Title: Rps12 – Small ribosomal subunit protein eS12, Rattus norvegicus

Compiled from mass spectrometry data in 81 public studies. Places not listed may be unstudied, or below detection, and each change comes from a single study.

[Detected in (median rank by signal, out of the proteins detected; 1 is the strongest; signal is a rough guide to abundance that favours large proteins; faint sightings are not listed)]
- thymus  rank 65 of 3800 (1 study)
- spleen  rank 84 of 2600 (1 study)
- cultured neuronal cells  rank 170 of 6300 (1 study)
- astrocytes  rank 170 of 2200 (2 studies, 150 to 190)
- RCS cells  rank 240 of 3400 (1 study)
- heart primordium  rank 360 of 7200 (1 study)
- heart ventricle  rank 200 of 2100 (1 study)
- oligodendrocyte precursor cells  rank 290 of 3400 (1 study)
- cortical neurons  rank 290 of 3300 (2 studies, 160 to 410)
- prostate  rank 330 of 3900 (1 study)
- ovary  rank 260 of 2400 (1 study)
- testis  rank 290 of 2900 (2 studies, 200 to 370)
- skeletal muscle  rank 230 of 1700 (1 study)
- cardiac fibroblasts  rank 300 of 2800 (1 study)
- kidney  rank 320 of 2900 (3 studies, 310 to 490)
- submandibular gland  rank 410 of 4700 (1 study)
- primitive heart tube  rank 500 of 7100 (1 study)
- cardiomyocytes  rank 360 of 3500 (4 studies, 280 to 880)
- lung  rank 320 of 2700 (1 study)
- INS-1 832/13 cells  rank 350 of 3200 (1 study)
- liver  rank 320 of 2600 (7 studies, 110 to 1600)
- colon  rank 280 of 1800 (1 study)
- atrial cardiomyocytes  rank 470 of 4400 (1 study)
- INS-1E cells  rank 740 of 10000 (1 study)
- C6 cells  rank 240 of 1100 (2 studies, 120 to 370)
- lateral septum  rank 470 of 3800 (1 study)
- INS-1 cells  rank 550 of 5000 (1 study)
- ependymal cells  rank 280 of 1100 (1 study)
- bone marrow mesenchymal stromal cells  rank 720 of 7300 (1 study)
- muscle  rank 360 of 1400 (1 study)
- frontal cortex  rank 750 of 5800 (2 studies, 670 to 830)
- tendon  rank 150 of 220 (1 study)
- heart left ventricle  rank 600 of 3400 (3 studies, 450 to 620)
- PC12 cells  rank 630 of 3600 (3 studies, 190 to 1400)
- cerebral cortex  rank 760 of 3900 (1 study)
- periodontal ligament  rank 310 of 600 (1 study)
- plantaris muscle  rank 450 of 1100 (1 study)
- right ventricle  rank 430 of 1000 (1 study)
- bronchoalveolar lavage fluid  rank 450 of 1100 (1 study)
- neurointermediate lobe of pituitary  rank 1200 of 7800 (1 study)
- spinal cord  rank 940 of 3900 (2 studies, 840 to 1000)
- medial amygdala  rank 1000 of 4500 (1 study)
- NR8383 macrophages  rank 560 of 1300 (1 study)
- heart  rank 740 of 2100 (9 studies, middle half 510 to 1000)
- spinal dorsal horn  rank 680 of 1700 (1 study)
- brain  rank 950 of 3200 (6 studies, 540 to 2000)
- NR8383 cells  rank 1100 of 3700 (2 studies, 570 to 1600)
- neocortex  rank 1000 of 3300 (1 study)
- liver microtissues  rank 550 of 880 (1 study)
- hippocampus  rank 1200 of 3800 (8 studies, middle half 840 to 1600)
- nucleus accumbens  rank 1600 of 4600 (1 study)
- medial prefrontal cortex  rank 1900 of 4500 (1 study)
- spermatids  rank 2600 of 4200 (1 study)
- Sertoli cells  rank 2700 of 4400 (1 study)
- cerebellum molecular layer  rank 3200 of 5100 (1 study)
- spermatocytes  rank 3000 of 4300 (1 study)

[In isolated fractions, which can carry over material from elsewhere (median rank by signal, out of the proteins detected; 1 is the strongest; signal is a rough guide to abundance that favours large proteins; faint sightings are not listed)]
- cultured neuronal cells, culture medium  rank 230 of 2900 (1 study)
- spleen, extracellular matrix extract  rank 120 of 480 (1 study)
- NR8383 cells, culture medium  rank 230 of 780 (1 study)
- brain, synaptic vesicles  rank 470 of 3200 (1 study)
- INS-1E cells, membranes  rank 980 of 9300 (1 study)
- INS-1E cells, nucleus  rank 1100 of 9300 (1 study)
- INS-1E cells, cytoplasm  rank 1000 of 6800 (1 study)
- hippocampus, synaptoneurosomes  rank 860 of 3800 (1 study)
- striatum, membranes  rank 710 of 2400 (1 study)
- frontal cortex, synaptosomes  rank 1600 of 6700 (1 study)

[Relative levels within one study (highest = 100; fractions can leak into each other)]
- liver 100, spleen 86, skeletal muscle 56, heart 45, down to brain 22

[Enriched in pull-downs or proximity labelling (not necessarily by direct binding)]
- Tent5a wild-type pull-down vs uninduced control pull-down [anti-HA pull-downs from rat INS-1E cells]: quantified only in Tent5a WT (n=4)
- catalytically inactive Tent5a M1 pull-down vs uninduced control pull-down [anti-HA pull-downs from rat INS-1E cells]: quantified only in Tent5a M1 (n=4)
- PDE3A2-mCherry pull-down vs mCherry alone [RFP-Trap pull-downs from neonatal rat ventricular myocytes]: 2.4x (n=3)

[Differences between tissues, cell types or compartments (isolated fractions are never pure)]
- liver vs brain [Rattus norvegicus]: 4.3x higher (n=8, technical repeats)
- skeletal muscle vs liver, both fresh frozen [Rattus norvegicus]: 1.9x lower (n=4)
- testis vs liver, both fresh frozen [Rattus norvegicus]: 1.7x lower (n=4)